Proteins in human pseudomyxoma peritonei mucinous tumour and control appendix or colon tissue after affinity depletion [1-495 of 990]

Pseudomyxoma peritonei is a rare cancer, usually arising from the appendix, in which mucin-secreting tumour cells fill the abdomen with gelatinous mucus. Its dense mucin has long blocked protein analysis. Here, soft and hard mucinous tumour tissue from low- and high-grade cases, together with normal appendix or colon as controls, was homogenised and passed over a concanavalin A column to remove glycoproteins and then over an albumin and IgG depletion column. The material is a combined profile across tumour and control tissue, not any single tissue, and the depletion steps distort natural abundance ranks.

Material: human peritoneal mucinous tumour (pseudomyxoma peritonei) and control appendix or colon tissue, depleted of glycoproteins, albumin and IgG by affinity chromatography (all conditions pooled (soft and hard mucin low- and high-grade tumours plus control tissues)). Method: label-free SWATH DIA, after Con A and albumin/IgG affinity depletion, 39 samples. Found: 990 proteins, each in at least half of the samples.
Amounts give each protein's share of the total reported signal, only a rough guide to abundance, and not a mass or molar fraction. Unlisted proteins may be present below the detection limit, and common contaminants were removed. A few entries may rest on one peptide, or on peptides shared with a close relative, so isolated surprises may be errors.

Rank	Gene	Protein	Amount (ppm)
1	S100A6	Protein S100-A6	72000
2	UBA52	Ubiquitin-ribosomal protein eL40 fusion protein	70000
3	ENO1	Alpha-enolase	50000
4	TF	Serotransferrin	43000
5	MUC2	Mucin-2	37000
6	VIM	Vimentin	34000
7	FGA	Fibrinogen alpha chain	33000
8	CA1	Carbonic anhydrase 1	26000
9	GC	Vitamin D-binding protein	24000
10	GSN	Gelsolin	24000
11	GAPDH	Glyceraldehyde-3-phosphate dehydrogenase	22000
12	HBA1	Hemoglobin subunit alpha	15000
13	APOA1	Apolipoprotein A-I	15000
14	PPIA	Peptidyl-prolyl cis-trans isomerase A	14000
15	RAN	GTP-binding nuclear protein Ran	14000
16	IGHA1	Immunoglobulin heavy constant alpha 1	13000
17	CSRP1	Cysteine and glycine-rich protein 1	12000
18	KNG1	Kininogen-1	11000
19	TPI1	Triosephosphate isomerase	11000
20	PLG	Plasminogen	11000
21	APOA4	Apolipoprotein A-IV	9900
22	CAT	Catalase	7900
23	TAGLN	Transgelin	7200
24	RBP4	Retinol-binding protein 4	7000
25	TTR	Transthyretin	6800
26	CALM3	Calmodulin-3	6200
27	SELENBP1	Methanethiol oxidase	5300
28	TPM4	Tropomyosin alpha-4 chain	4400
29	LASP1	LIM and SH3 domain protein 1	4400
30	HBB	Hemoglobin subunit beta	4300
31	ACTB	Actin, cytoplasmic 1	4300
32	CP	Ceruloplasmin	4200
33	CLEC3B	Tetranectin	4000
34	PRDX2	Peroxiredoxin-2	3800
35	LYZ	Lysozyme C	3700
36	GLO1	Lactoylglutathione lyase	3700
37	DPYSL3	Dihydropyrimidinase-related protein 3	3600
38	VCL	Vinculin	3600
39	MSN	Moesin	3500
40	ANXA5	Annexin A5	3500
41	ANXA1	Annexin A1	3400
42	FN1	Fibronectin	3400
43	FLNA	Filamin-A	3400
44	MUC5AC	Mucin-5AC	3300
45	CALD1	Caldesmon	3200
46	MDH2	Malate dehydrogenase, mitochondrial	3100
47	TKT	Transketolase	3100
48	PKM	Pyruvate kinase PKM	3100
49	KRT8	Keratin, type II cytoskeletal 8	3000
50	IGHM	Immunoglobulin heavy constant mu	3000
51	FCGBP	IgGFc-binding protein	3000
52	FKBP2	Peptidyl-prolyl cis-trans isomerase FKBP2	3000
53	LTF	Lactotransferrin	2900
54	STMN1	Stathmin	2900
55	SERPINA1	Alpha-1-antitrypsin	2800
56	HSPA5	Endoplasmic reticulum chaperone BiP	2800
57	CTSB	Cathepsin B	2700
58	HPX	Hemopexin	2600
59	IDH1	Isocitrate dehydrogenase [NADP] cytoplasmic	2500
60	BASP1	Brain acid soluble protein 1	2400
61	MIF	Macrophage migration inhibitory factor	2400
62	PEPD	Xaa-Pro dipeptidase	2300
63	PTBP1	Polypyrimidine tract-binding protein 1	2300
64	HNRNPA2B1	Heterogeneous nuclear ribonucleoproteins A2/B1	2300
65	CRP	C-reactive protein	2200
66	PLEC	Plectin	2200
67	DBI	Acyl-CoA-binding protein	2200
68	FGB	Fibrinogen beta chain	2200
69	HDGF	Hepatoma-derived growth factor	2200
70	AHNAK	Neuroblast differentiation-associated protein AHNAK	2100
71	YWHAE	14-3-3 protein epsilon	2100
72	COL1A1	Collagen alpha-1(I) chain	2000
73	S100A11	Protein S100-A11	2000
74	TGFBI	Transforming growth factor-beta-induced protein ig-h3	2000
75	FGG	Fibrinogen gamma chain	2000
76	VTN	Vitronectin	2000
77	PGAM1	Phosphoglycerate mutase 1	2000
78	PDLIM7	PDZ and LIM domain protein 7	1900
79	GSS	Glutathione synthetase	1900
80	S100A9	Protein S100-A9	1900
81	RAB11B	Ras-related protein Rab-11B	1800
82	APOH	Beta-2-glycoprotein 1	1800
83	TBCA	Tubulin-specific chaperone A	1800
84	LCP1	Plastin-2	1700
85	HSPA8	Heat shock cognate 71 kDa protein	1700
86	SERPINB1	Leukocyte elastase inhibitor	1700
87	GLUD1	Glutamate dehydrogenase 1, mitochondrial	1600
88	CST3	Cystatin-C	1600
89	MARCKS	Myristoylated alanine-rich C-kinase substrate	1600
90	PGK1	Phosphoglycerate kinase 1	1600
91	GSR	Glutathione reductase, mitochondrial	1600
92	RAP1B	Ras-related protein Rap-1b	1600
93	AK2	Adenylate kinase 2, mitochondrial	1600
94	CSTB	Cystatin-B	1600
95	PRDX1	Peroxiredoxin-1	1600
96	PEBP1	Phosphatidylethanolamine-binding protein 1	1600
97	GSTO1	Glutathione S-transferase omega-1	1500
98	CAPG	Macrophage-capping protein	1500
99	RPSA	Small ribosomal subunit protein uS2	1500
100	FABP5	Fatty acid-binding protein 5	1400
101	LMNA	Prelamin-A/C	1400
102	CLCA1	Calcium-activated chloride channel regulator 1	1400
103	CAST	Calpastatin	1400
104	CALR	Calreticulin	1400
105	PFN1	Profilin-1	1400
106	IGFBP4	Insulin-like growth factor-binding protein 4	1400
107	AGR2	Anterior gradient protein 2 homolog	1400
108	FKBP1A	Peptidyl-prolyl cis-trans isomerase FKBP1A	1400
109	DPYSL2	Dihydropyrimidinase-related protein 2	1400
110	LAP3	Cytosol aminopeptidase	1300
111	CD5L	CD5 antigen-like	1300
112	GOT1	Aspartate aminotransferase, cytoplasmic	1300
113	IGFBP2	Insulin-like growth factor-binding protein 2	1300
114	EFHD2	EF-hand domain-containing protein D2	1200
115	IGKV4-1	Immunoglobulin kappa variable 4-1	1200
116	BGN	Biglycan	1200
117	APOB	Apolipoprotein B-100	1200
118	PSMB4	Proteasome subunit beta type-4	1100
119	MYDGF	Myeloid-derived growth factor	1100
120	FBLN1	Fibulin-1	1100
121	PPIB	Peptidyl-prolyl cis-trans isomerase B	1100
122	TALDO1	Transaldolase	1100
123	KRT18	Keratin, type I cytoskeletal 18	1100
124	S100A8	Protein S100-A8	1100
125	EEF1A1	Elongation factor 1-alpha 1	1100
126	CNDP2	Cytosolic non-specific dipeptidase	1100
127	FABP4	Fatty acid-binding protein, adipocyte	1100
128	ORM1	Alpha-1-acid glycoprotein 1	1100
129	ANXA2	Annexin A2	1100
130	PSME1	Proteasome activator complex subunit 1	1000
131	FTH1	Ferritin heavy chain	1000
132	HP	Haptoglobin	1000
133	CAPN1	Calpain-1 catalytic subunit	1000
134	ATP5F1B	ATP synthase F(1) complex subunit beta, mitochondrial	990
135	PRKCSH	Glucosidase 2 subunit beta	990
136	PARK7	Parkinson disease protein 7	990
137	APOA2	Apolipoprotein A-II	980
138	ARHGDIA	Rho GDP-dissociation inhibitor 1	970
139	H4C1	Histone H4	960
140	GNPDA1	Glucosamine-6-phosphate deaminase 1	960
141	ORM2	Alpha-1-acid glycoprotein 2	960
142	YWHAZ	14-3-3 protein zeta/delta	950
143	AZGP1	Zinc-alpha-2-glycoprotein	950
144	PSMA1	Proteasome subunit alpha type-1	950
145	CA2	Carbonic anhydrase 2	940
146	MYL6	Myosin light polypeptide 6	930
147	IGKV3-20	Immunoglobulin kappa variable 3-20	930
148	SERPINA3	Alpha-1-antichymotrypsin	920
149	PSMB1	Proteasome subunit beta type-1	920
150	H2BC4	Histone H2B type 1-C/E/F/G/I	900
151	HSPG2	Basement membrane-specific heparan sulfate proteoglycan core protein	900
152	BPGM	Bisphosphoglycerate mutase	900
153	LSP1	Lymphocyte-specific protein 1	890
154	ANXA3	Annexin A3	890
155	A2M	Alpha-2-macroglobulin	890
156	MYH9	Myosin-9	870
157	MMP2	72 kDa type IV collagenase	870
158	KRT19	Keratin, type I cytoskeletal 19	870
159	AKR1A1	Aldo-keto reductase family 1 member A1	860
160	APOE	Apolipoprotein E	860
161	FABP1	Fatty acid-binding protein, liver	860
162	SPTAN1	Spectrin alpha chain, non-erythrocytic 1	860
163	APOC3	Apolipoprotein C-III	840
164	ECH1	Delta(3,5)-Delta(2,4)-dienoyl-CoA isomerase, mitochondrial	830
165	C3	Complement C3	810
166	NME1	Nucleoside diphosphate kinase A	810
167	COL1A2	Collagen alpha-2(I) chain	800
168	ALAD	Delta-aminolevulinic acid dehydratase	780
169	CPB2	Carboxypeptidase B2	780
170	FAH	Fumarylacetoacetase	770
171	CFH	Complement factor H	770
172	CLU	Clusterin	760
173	AHCY	Adenosylhomocysteinase	760
174	MUC5B	Mucin-5B	760
175	ADH1B	All-trans-retinol dehydrogenase [NAD(+)] ADH1B	760
176	CFL1	Cofilin-1	750
177	TMPO	Lamina-associated polypeptide 2, isoforms beta/gamma	730
178	REXO2	Oligoribonuclease, mitochondrial	730
179	C9	Complement component C9	730
180	PTMA	Prothymosin alpha	720
181	F2	Prothrombin	720
182	TAGLN2	Transgelin-2	720
183	IGHG3	Immunoglobulin heavy constant gamma 3	710
184	HSPA1B	Heat shock 70 kDa protein 1B	710
185	CORO1A	Coronin-1A	700
186	PPA1	Inorganic pyrophosphatase	700
187	HNRNPK	Heterogeneous nuclear ribonucleoprotein K	700
188	CD163	Scavenger receptor cysteine-rich type 1 protein M130	680
189	CALB2	Calretinin	680
190	AMBP	Protein AMBP	680
191	NUCB1	Nucleobindin-1	670
192	VCP	Transitional endoplasmic reticulum ATPase	660
193	ALDOA	Fructose-bisphosphate aldolase A	650
194	GRB2	Growth factor receptor-bound protein 2	630
195	GPX4	Phospholipid hydroperoxide glutathione peroxidase GPX4	630
196	EIF4H	Eukaryotic translation initiation factor 4H	630
197	AKR1B1	Aldo-keto reductase family 1 member B1	630
198	APOD	Apolipoprotein D	620
199	IGLV3-19	Immunoglobulin lambda variable 3-19	620
200	RAC1	Ras-related C3 botulinum toxin substrate 1	610
201	VSIG4	V-set and immunoglobulin domain-containing protein 4	610
202	ITIH4	Inter-alpha-trypsin inhibitor heavy chain H4	610
203	EEF2	Elongation factor 2	600
204	LGALS3BP	Galectin-3-binding protein	600
205	CALU	Calumenin	590
206	FLNB	Filamin-B	590
207	GPX3	Glutathione peroxidase 3	580
208	CAMP	Cathelicidin antimicrobial peptide	580
209	ARPC5	Actin-related protein 2/3 complex subunit 5	580
210	IGHV4-59	Immunoglobulin heavy variable 4-59	580
211	DCN	Decorin	570
212	HNRNPC	Heterogeneous nuclear ribonucleoproteins C1/C2	570
213	ENO2	Gamma-enolase	560
214	IGFBP6	Insulin-like growth factor-binding protein 6	560
215	LDHB	L-lactate dehydrogenase B chain	560
216	TXN	Thioredoxin	560
217	P4HB	Protein disulfide-isomerase	550
218	HAGH	Hydroxyacylglutathione hydrolase, mitochondrial	540
219	SOD2	Superoxide dismutase [Mn], mitochondrial	540
220	MYL12A	Myosin regulatory light chain 12A	540
221	PDXK	Pyridoxal kinase	540
222	HCLS1	Hematopoietic lineage cell-specific protein	540
223	PDIA3	Protein disulfide-isomerase A3	530
224	RPL5	Large ribosomal subunit protein uL18	530
225	VCAN	Versican core protein	520
226	LMNB1	Lamin-B1	520
227	IGLV3-21	Immunoglobulin lambda variable 3-21	510
228	CFB	Complement factor B	510
229	F13A1	Coagulation factor XIII A chain	510
230	PRDX5	Peroxiredoxin-5, mitochondrial	510
231	NUDT5	ADP-sugar pyrophosphatase	500
232	HBD	Hemoglobin subunit delta	500
233	C4BPA	C4b-binding protein alpha chain	500
234	JCHAIN	Immunoglobulin J chain	490
235	LUM	Lumican	490
236	LDHA	L-lactate dehydrogenase A chain	490
237	CHIT1	Chitotriosidase-1	480
238	SPTA1	Spectrin alpha chain, erythrocytic 1	480
239	ALB	Albumin	470
240	DDT	D-dopachrome decarboxylase	470
241	ALDH2	Aldehyde dehydrogenase, mitochondrial	470
242	CD248	Endosialin	460
243	PIGR	Polymeric immunoglobulin receptor	460
244	P0DOX5	Immunoglobulin gamma-1 heavy chain	450
245	PLS3	Plastin-3	440
246	ECM1	Extracellular matrix protein 1	440
247	FBP1	Fructose-1,6-bisphosphatase 1	440
248	CEACAM5	Cell adhesion molecule CEACAM5	430
249	RNASE4	Ribonuclease 4	430
250	PLTP	Phospholipid transfer protein	430
251	NQO2	Ribosyldihydronicotinamide dehydrogenase [quinone]	430
252	CFD	Complement factor D	430
253	GOT2	Aspartate aminotransferase, mitochondrial	430
254	PCOLCE	Procollagen C-endopeptidase enhancer 1	430
255	SPP1	Osteopontin	430
256	AIF1	Allograft inflammatory factor 1	430
257	PDIA4	Protein disulfide-isomerase A4	420
258	CRKL	Crk-like protein	420
259	MAGOHB	Protein mago nashi homolog 2	410
260	RPL12	Large ribosomal subunit protein uL11	410
261	MMP8	Neutrophil collagenase	410
262	MZB1	Marginal zone B- and B1-cell-specific protein	410
263	ARG1	Arginase-1	410
264	BDH2	Dehydrogenase/reductase SDR family member 6	410
265	ANXA4	Annexin A4	410
266	B2M	Beta-2-microglobulin	400
267	ACTN1	Alpha-actinin-1	400
268	NANS	N-acetylneuraminate-9-phosphate synthase	400
269	HSPB1	Heat shock protein beta-1	400
270	PITHD1	PITH domain-containing protein 1	400
271	PSMA3	Proteasome subunit alpha type-3	400
272	ACTR3	Actin-related protein 3	390
273	LGALS4	Galectin-4	390
274	TIMP1	Metalloproteinase inhibitor 1	390
275	NUCB2	Nucleobindin-2	390
276	CNPY2	Protein canopy homolog 2	380
277	HMGB2	High mobility group protein B2	380
278	P0DOX2	Immunoglobulin alpha-2 heavy chain	380
279	PNP	Purine nucleoside phosphorylase	380
280	A1BG	Alpha-1B-glycoprotein	380
281	PSMB6	Proteasome subunit beta type-6	380
282	LCN2	Neutrophil gelatinase-associated lipocalin	370
283	STX7	Syntaxin-7	370
284	DDAH1	N(G),N(G)-dimethylarginine dimethylaminohydrolase 1	370
285	CDV3	Protein CDV3 homolog	370
286	ECI1	Enoyl-CoA delta isomerase 1, mitochondrial	370
287	MDH1	Malate dehydrogenase, cytoplasmic	360
288	TFF2	Trefoil factor 2	360
289	MMP9	Matrix metalloproteinase-9	360
290	S100P	Protein S100-P	360
291	PRDX3	Thioredoxin-dependent peroxide reductase, mitochondrial	360
292	IGLV3-10	Immunoglobulin lambda variable 3-10	350
293	VASP	Vasodilator-stimulated phosphoprotein	350
294	GDI2	Rab GDP dissociation inhibitor beta	350
295	DSP	Desmoplakin	350
296	EWSR1	RNA-binding protein EWS	350
297	FSTL1	Follistatin-related protein 1	350
298	ADIPOQ	Adiponectin	350
299	ANK1	Ankyrin-1	350
300	ANXA6	Annexin A6	340
301	SERPINB9	Serpin B9	340
302	PDLIM1	PDZ and LIM domain protein 1	340
303	SH3BGRL	Adapter SH3BGRL	340
304	APCS	Serum amyloid P-component	340
305	C11orf54	Ester hydrolase C11orf54	340
306	COL18A1	Collagen alpha-1(XVIII) chain	340
307	SELENOP	Selenoprotein P	340
308	NSFL1C	NSFL1 cofactor p47	340
309	LXN	Latexin	330
310	AHSG	Alpha-2-HS-glycoprotein	330
311	GALM	Galactose mutarotase	330
312	ARHGDIB	Rho GDP-dissociation inhibitor 2	330
313	PSMB5	Proteasome subunit beta type-5	330
314	EFEMP1	EGF-containing fibulin-like extracellular matrix protein 1	330
315	RPL10A	Large ribosomal subunit protein uL1	330
316	TFF3	Trefoil factor 3	320
317	S100A13	Protein S100-A13	320
318	LSM4	U6 snRNA-associated Sm-like protein LSm4	320
319	EIF4B	Eukaryotic translation initiation factor 4B	320
320	RNASE1	Ribonuclease pancreatic	310
321	PYCARD	Apoptosis-associated speck-like protein containing a CARD	310
322	LHPP	Phospholysine phosphohistidine inorganic pyrophosphate phosphatase	310
323	S100A4	Protein S100-A4	310
324	PPP2CA	Serine/threonine-protein phosphatase 2A catalytic subunit alpha isoform	310
325	SERBP1	SERPINE1 mRNA-binding protein 1	310
326	SCRN1	Secernin-1	310
327	RAB7A	Ras-related protein Rab-7a	310
328	ACTN4	Alpha-actinin-4	310
329	PSMA6	Proteasome subunit alpha type-6	310
330	MPST	3-mercaptopyruvate sulfurtransferase	310
331	LSM7	U6 snRNA-associated Sm-like protein LSm7	310
332	CTSS	Cathepsin S	300
333	NIT2	Omega-amidase NIT2	300
334	NIPSNAP3A	Protein NipSnap homolog 3A	300
335	PPP1CB	Serine/threonine-protein phosphatase PP1-beta catalytic subunit	290
336	PRG4	Proteoglycan 4	290
337	DMTN	Dematin	290
338	RACK1	Small ribosomal subunit protein RACK1	290
339	IMPA1	Inositol monophosphatase 1	290
340	STIP1	Stress-induced-phosphoprotein 1	290
341	ITIH1	Inter-alpha-trypsin inhibitor heavy chain H1	280
342	TLN1	Talin-1	280
343	SERPINC1	Antithrombin-III	280
344	KCTD12	BTB/POZ domain-containing protein KCTD12	280
345	CRIP2	Cysteine-rich protein 2	280
346	LTA4H	Leukotriene A-4 hydrolase	280
347	UBA1	Ubiquitin-like modifier-activating enzyme 1	280
348	IGHV4-28	Immunoglobulin heavy variable 4-28	270
349	SNCA	Alpha-synuclein	270
350	CAP1	Adenylyl cyclase-associated protein 1	270
351	PRDX4	Peroxiredoxin-4	270
352	THBS1	Thrombospondin-1	270
353	TXNDC5	Thioredoxin domain-containing protein 5	270
354	CHMP4A	Charged multivesicular body protein 4a	260
355	PPBP	Platelet basic protein	260
356	RBMX	RNA-binding motif protein, X chromosome	260
357	NPC2	NPC intracellular cholesterol transporter 2	260
358	EZR	Ezrin	260
359	HPRT1	Hypoxanthine-guanine phosphoribosyltransferase	250
360	LBR	Delta(14)-sterol reductase LBR	250
361	QSOX1	Sulfhydryl oxidase 1	250
362	PTRHD1	Putative peptidyl-tRNA hydrolase PTRHD1	250
363	FCGR3A	Low affinity immunoglobulin gamma Fc region receptor III-A	250
364	CAV1	Caveolin-1	250
365	NME2	Nucleoside diphosphate kinase B	250
366	HSP90AA1	Heat shock protein HSP 90-alpha	250
367	RCN1	Reticulocalbin-1	250
368	TXNL1	Thioredoxin-like protein 1	250
369	COL12A1	Collagen alpha-1(XII) chain	250
370	COL14A1	Collagen alpha-1(XIV) chain	240
371	ERP29	Endoplasmic reticulum resident protein 29	240
372	GPI	Glucose-6-phosphate isomerase	240
373	UBE2N	Ubiquitin-conjugating enzyme E2 N	240
374	EHD2	EH domain-containing protein 2	240
375	HRG	Histidine-rich glycoprotein	240
376	CCS	Copper chaperone for superoxide dismutase	230
377	CHMP4B	Charged multivesicular body protein 4b	230
378	FBN1	Fibrillin-1	230
379	RPLP2	Large ribosomal subunit protein P2	230
380	NHERF1	Na(+)/H(+) exchange regulatory cofactor NHE-RF1	230
381	TP53I3	Quinone oxidoreductase PIG3	230
382	P0DOX3	Immunoglobulin delta heavy chain	230
383	SERPINF1	Pigment epithelium-derived factor	230
384	PLPBP	Pyridoxal phosphate homeostasis protein	230
385	PSMA7	Proteasome subunit alpha type-7	230
386	IQGAP1	Ras GTPase-activating-like protein IQGAP1	230
387	TPM1	Tropomyosin alpha-1 chain	230
388	CD55	Complement decay-accelerating factor	220
389	LRG1	Leucine-rich alpha-2-glycoprotein	220
390	SORBS2	Sorbin and SH3 domain-containing protein 2	220
391	LGALS3	Galectin-3	220
392	TPPP3	Tubulin polymerization-promoting protein family member 3	220
393	CA3	Carbonic anhydrase 3	220
394	ARF6	ADP-ribosylation factor 6	220
395	GSTP1	Glutathione S-transferase P	220
396	COL15A1	Collagen alpha-1(XV) chain	210
397	FSCN1	Fascin	210
398	FOLR3	Folate receptor gamma	210
399	FTL	Ferritin light chain	210
400	DLD	Dihydrolipoyl dehydrogenase, mitochondrial	210
401	MPO	Myeloperoxidase	210
402	HNRNPU	Heterogeneous nuclear ribonucleoprotein U	200
403	HEBP1	Heme-binding protein 1	200
404	COL6A3	Collagen alpha-3(VI) chain	200
405	SOD1	Superoxide dismutase [Cu-Zn]	200
406	GGCT	Gamma-glutamylcyclotransferase	200
407	CHI3L1	Chitinase-3-like protein 1	200
408	ACP1	Low molecular weight phosphotyrosine protein phosphatase	200
409	CBR1	Carbonyl reductase [NADPH] 1	200
410	APOM	Apolipoprotein M	200
411	ITIH2	Inter-alpha-trypsin inhibitor heavy chain H2	200
412	PDLIM3	PDZ and LIM domain protein 3	190
413	LYVE1	Lymphatic vessel endothelial hyaluronic acid receptor 1	190
414	CANX	Calnexin	190
415	LRRFIP1	Leucine-rich repeat flightless-interacting protein 1	190
416	FKBP3	Peptidyl-prolyl cis-trans isomerase FKBP3	190
417	PHYKPL	5-phosphohydroxy-L-lysine phospho-lyase	180
418	PSMA4	Proteasome subunit alpha type-4	180
419	PDIA6	Protein disulfide-isomerase A6	180
420	PGM1	Phosphoglucomutase-1	180
421	SNX3	Sorting nexin-3	180
422	TPD52L2	Tumor protein D54	180
423	CTTN	Src substrate cortactin	180
424	SET	Protein SET	180
425	MBL2	Mannose-binding protein C	170
426	APOC2	Apolipoprotein C-II	170
427	ACO2	Aconitate hydratase, mitochondrial	170
428	ARPC2	Actin-related protein 2/3 complex subunit 2	170
429	PTGES3	Prostaglandin E synthase 3	170
430	HNRNPA1	Heterogeneous nuclear ribonucleoprotein A1	170
431	CKB	Creatine kinase B-type	170
432	FABP3	Fatty acid-binding protein, heart	170
433	RNH1	Ribonuclease inhibitor	170
434	ACTR1A	Alpha-centractin	170
435	PRDX6	Peroxiredoxin-6	170
436	CAVIN1	Caveolae-associated protein 1	160
437	ITIH3	Inter-alpha-trypsin inhibitor heavy chain H3	160
438	CDC42	Cell division control protein 42 homolog	160
439	POF1B	Protein POF1B	160
440	PSMB7	Proteasome subunit beta type-7	160
441	ADH5	Alcohol dehydrogenase class-3	160
442	MTAP	S-methyl-5'-thioadenosine phosphorylase	160
443	PSMB8	Proteasome subunit beta type-8	160
444	VPS26A	Vacuolar protein sorting-associated protein 26A	160
445	C6	Complement component C6	160
446	TPT1	Translationally-controlled tumor protein	160
447	CRYZ	Quinone oxidoreductase	160
448	ACAT2	Acetyl-CoA acetyltransferase, cytosolic	160
449	IVL	Involucrin	160
450	ARPC1B	Actin-related protein 2/3 complex subunit 1B	150
451	CBX3	Chromobox protein homolog 3	150
452	RHOA	Transforming protein RhoA	150
453	PSMD9	26S proteasome non-ATPase regulatory subunit 9	150
454	SRP9	Signal recognition particle 9 kDa protein	150
455	GLOD4	Glyoxalase domain-containing protein 4	150
456	SH3BGRL3	SH3 domain-binding glutamic acid-rich-like protein 3	150
457	PPA2	Inorganic pyrophosphatase 2, mitochondrial	150
458	CAPZB	F-actin-capping protein subunit beta	150
459	TPM2	Tropomyosin beta chain	150
460	CFI	Complement factor I	150
461	HMBS	Porphobilinogen deaminase	140
462	ARF4	ADP-ribosylation factor 4	140
463	APEX1	DNA repair nuclease/redox regulator APEX1	140
464	MTPN	Myotrophin	140
465	PPP1CC	Serine/threonine-protein phosphatase PP1-gamma catalytic subunit	140
466	BIN2	Bridging integrator 2	140
467	ANG	Angiogenin	140
468	GDI1	Rab GDP dissociation inhibitor alpha	140
469	VAT1	Synaptic vesicle membrane protein VAT-1 homolog	140
470	GLRX	Glutaredoxin-1	140
471	OSTF1	Osteoclast-stimulating factor 1	140
472	CFHR2	Complement factor H-related protein 2	140
473	HNRNPD	Heterogeneous nuclear ribonucleoprotein D0	140
474	PA2G4	Proliferation-associated protein 2G4	140
475	HNRNPAB	Heterogeneous nuclear ribonucleoprotein A/B	140
476	NUDT3	Diphosphoinositol polyphosphate phosphohydrolase 1	140
477	IGKV3D-20	Immunoglobulin kappa variable 3D-20	140
478	ALDH1A1	Aldehyde dehydrogenase 1A1	140
479	ITLN1	Intelectin-1	140
480	IFI16	Gamma-interferon-inducible protein 16	140
481	CGREF1	Cell growth regulator with EF hand domain protein 1	140
482	BLMH	Bleomycin hydrolase	130
483	WDR1	WD repeat-containing protein 1	130
484	DBNL	Drebrin-like protein	130
485	RPL30	Large ribosomal subunit protein eL30	130
486	ARPC4	Actin-related protein 2/3 complex subunit 4	130
487	DLST	Dihydrolipoyllysine-residue succinyltransferase component of 2-oxoglutarate dehydrogenase complex, mitochondrial	130
488	SNRPN	Small nuclear ribonucleoprotein-associated protein N	130
489	EPB41	Protein 4.1	130
490	IGF2	Insulin-like growth factor 2	130
491	CNN1	Calponin-1	130
492	GNAI2	Guanine nucleotide-binding protein G(i) subunit alpha-2	130
493	RANBP1	Ran-specific GTPase-activating protein	130
494	PON1	Serum paraoxonase/arylesterase 1	130
495	NUCKS1	Nuclear ubiquitous casein and cyclin-dependent kinase substrate 1	130

Many highly ranked proteins are plasma components, including transferrin, fibrinogen, vitamin D-binding protein, apolipoproteins, kininogen, plasminogen and haemoglobin, which reflects blood in the resected tissue. The gel-forming intestinal mucin MUC2 ranks near the top, and MUC5AC is also detected, even though lectin affinity removed part of the glycoprotein load. Carbonic anhydrase 1, a marker of colonic epithelium, is also prominent.